## ADAM10 (Disintegrin and metalloproteinase domain-containing protein 10) in Macaca mulatta

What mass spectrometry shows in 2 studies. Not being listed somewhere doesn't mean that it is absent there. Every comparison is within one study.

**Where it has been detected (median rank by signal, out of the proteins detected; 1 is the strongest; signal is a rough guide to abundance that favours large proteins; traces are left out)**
* cerebrospinal fluid: rank 490 of 750 (1 study)

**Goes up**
* gestation day 110 vs day 85, in albumin-depleted amniotic fluid from pregnant rhesus macaques: 3.1x (n=7)
* gestation day 135 vs day 85, in albumin-depleted amniotic fluid from pregnant rhesus macaques: 4.8x (n=7)